TG 59:8

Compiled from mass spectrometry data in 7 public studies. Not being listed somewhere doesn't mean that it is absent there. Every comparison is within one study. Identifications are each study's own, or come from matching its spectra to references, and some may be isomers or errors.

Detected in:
liver (Mus musculus); 4 studies
Hep3B cells (Homo sapiens); 1 study
epididymal adipose tissue (Mus musculus); 1 study
skeletal muscle (Mus musculus); 1 study
inguinal adipose tissue (Mus musculus); 1 study
perigonadal adipose tissue (Mus musculus); 1 study